Title: Cortisol 21-acetate

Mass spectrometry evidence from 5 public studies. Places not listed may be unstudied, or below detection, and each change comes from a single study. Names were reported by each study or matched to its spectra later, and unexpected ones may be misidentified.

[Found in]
• pancreas (Homo sapiens): 1 study
• blood serum (Homo sapiens): 1 study
• liver (Macaca fascicularis): 1 study
• blood serum (Macaca fascicularis): 1 study
• hepatic portal vein serum (Macaca fascicularis): 1 study
• feces (Mus musculus): 1 study
• soleus muscle (Mus musculus): 1 study